== Phenylalanine-4-hydroxylase (Pah), Mus musculus ==

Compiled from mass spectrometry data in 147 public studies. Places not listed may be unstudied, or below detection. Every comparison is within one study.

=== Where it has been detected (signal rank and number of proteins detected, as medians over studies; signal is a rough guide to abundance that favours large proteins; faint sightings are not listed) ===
- kidney tubules [no. 120 of 6100 (2 studies, 110 to 140)]
- liver [no. 140 of 4400 (98 studies, middle half 100 to 200)]
- kidney [no. 260 of 4600 (29 studies, middle half 180 to 370)]
- primary hepatocytes [no. 280 of 4900 (2 studies, 230 to 330)]
- pancreas [no. 380 of 7000 (3 studies, 300 to 520)]
- hepatocytes [no. 490 of 3900 (5 studies, 110 to 980)]
- glomerulus [no. 510 of 4200 (5 studies, 350 to 3400)]
- kidney (Mus musculus with Mouse kidney parvovirus) [no. 430 of 2100 (1 study)]
- kidney cortex [no. 540 of 1700 (2 studies, 300 to 770)]
- visceral adipose tissue [no. 1300 of 8700 (1 study)]
- reprogrammed hepatocytes [no. 1200 of 3800 (1 study)]
- urine [no. 850 of 2000 (1 study)]
- subcutaneous adipose tissue [no. 1700 of 6200 (2 studies, 1000 to 2400)]
- kidney glomerulus [no. 2100 of 8800 (1 study)]
- glomeruli [no. 3300 of 9700 (1 study)]
- quadriceps muscle [no. 2000 of 3100 (1 study)]
- liver sinusoidal endothelial cells [no. 3500 of 6500 (1 study)]
- spleen [no. 5000 of 8600 (3 studies, 1300 to 5200)]
- stomach [no. 5300 of 7700 (1 study)]

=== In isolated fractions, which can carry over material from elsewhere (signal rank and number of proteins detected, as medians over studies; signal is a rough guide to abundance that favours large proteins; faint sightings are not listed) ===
- liver, nuclear extract [no. 110 of 6500 (1 study)]
- liver, cytoplasm [no. 120 of 6600 (1 study)]
- liver, extracellular matrix [no. 86 of 2800 (1 study)]
- liver, post-nuclear supernatant [no. 110 of 3800 (1 study)]
- liver, extracellular vesicles [no. 110 of 1400 (1 study)]
- kidney, nuclear extract [no. 290 of 7200 (1 study)]
- liver, membranes [no. 240 of 3500 (1 study)]
- primary hepatocytes, culture medium [no. 270 of 2900 (1 study)]
- kidney, extracted fraction [no. 390 of 2300 (1 study)]
- liver, mitochondria [no. 450 of 2700 (1 study)]
- lung, nuclear extract [no. 1600 of 7400 (1 study)]

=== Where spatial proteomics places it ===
- cytoplasm [liver]

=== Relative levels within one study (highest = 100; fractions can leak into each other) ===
- liver 100, kidney 69, telencephalon 43, lung 38, down to skeletal muscle 27
- liver 100, kidney 39, brain 9
- kidney 100
- liver 100, kidney 40, brain 9
- kidney 100, liver 79

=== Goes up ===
- 4 weeks vs 1 week of age, in kidney of C57BL/6J mice: 3.2× (n=10)
- NPLC0393 vs no NPLC0393, both with CCl4, in liver of male C57BL/6 mice: 1.4× (n=3)
- 4 weeks vs 1 week of age, in liver of C57BL/6J mice: 2× (n=10)
- long-acting glucagon analogue vs vehicle, chow diet, in liver of mice: 3.5× (n=4)
- 24 h 2D culture of primary hepatocytes vs whole liver, in primary hepatocytes isolated from liver of adult male C57BL/6NTac mice and 2D-cultured vs liver of adult male C57BL/6NTac mice: 2.7× (n=8)

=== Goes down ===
- unilateral ureteral obstruction vs sham operation, in kidney of adult mice: 57× (n=5)
- sepsis-associated acute kidney injury vs sepsis without kidney injury, both 24 h after LPS, in kidney of adult male C57BL/6 mice: 1.5× (n=6)
- ischemia-reperfusion injury vs sham, both on control diet, in kidney of male mice: 1.7× (n=3)
- ischemia-reperfusion injury vs sham, both on methionine-deprived diet, in kidney of male mice: 1.7× (n=3)
- Pkd1nl/nl vs wild type, in extracted fraction of kidneys from mice: 4.1× (n=4)
- liver-specific Uox knockout vs control, in kidney of mice with hepatocyte-specific Uox deletion and control mice: 1.7× (n=6)
- DEN-induced tumor vs saline-treated liver, in mitochondria isolated from liver of adult C3H/HeJ mice: 2.2× (n=8)
- DEN-induced tumor vs nontumor tissue of DEN-treated mice, in mitochondria isolated from liver of adult C3H/HeJ mice: 1.9× (n=9)
- Apc/Smad4 intestinal cancer cachexia vs wild-type littermates, females, in liver of C57BL/6N-background mice: 1.7× (n=2)
- Apc/Smad4 intestinal cancer cachexia vs wild-type littermates, males, in liver of C57BL/6N-background mice: 2× (n=2)
- SEKI melanoma xenograft cachexia vs tumour-free controls, females, in liver of BALB/c nude mice: 2.1× (n=2)
- SEKI melanoma xenograft cachexia vs tumour-free controls, males, in liver of BALB/c nude mice: 1.9× (n=2)
- CCl4 vs olive oil control, in liver of male C57BL/6 mice: 1.5× (n=3)
- MYC-driven hepatocellular carcinoma (MYC on) vs normal liver (MYC off), in liver of LAP-tTA/tetO-MYC mice: 2.3× (n=9)
- hepatocyte-specific Atg7 knockout vs control, in cytoplasmic fraction of livers from 3-month-old C57BL/6 mice: 1.5×
- C26 tumour-bearing cachexia vs PBS control, both vehicle-treated, in liver of adult male CD2F1 mice: 2.3× (n=4)
- cerulein-induced acute pancreatitis vs sham, in pancreas of mice: 2.1× (n=6)

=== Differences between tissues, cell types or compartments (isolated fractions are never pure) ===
- abscess interface vs cortex, 10 days post infection, in Mus musculus: quantified only in Cortex 10 dpi (n=2)
- kidney vs brain, in Mus musculus: 4.5× higher (n=2)
- kidney vs liver, ZT4, in Mus musculus nuclear extract: 2.8× lower (n=3)
- kidney vs liver, ZT7, in Mus musculus nuclear extract: 1.9× lower (n=3)
- kidney vs liver, ZT10, in Mus musculus nuclear extract: 2.6× lower (n=3)
- abscess vs cortex, 4 days post infection, in Mus musculus: quantified only in Cortex 4 dpi (n=3)
- liver vs kidney, in Mus musculus: 1.4× higher (n=4)
- liver vs brain, in Mus musculus: 12× higher (n=2)
- liver vs brain, in Mus musculus: 11× higher (n=2)
- lung vs kidney, in Mus musculus: quantified only in kidney (n=3)
- lung vs liver, in Mus musculus membranes: quantified only in Liver untreated (n=3)
- lung vs liver, ZT7, in Mus musculus nuclear extract: quantified only in Liver ZT7 (n=3)

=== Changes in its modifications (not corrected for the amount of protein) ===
- S16 phosphorylation (P16331): long-acting glucagon analogue vs vehicle, chow diet, in liver of mice: 4.6× higher (n=4)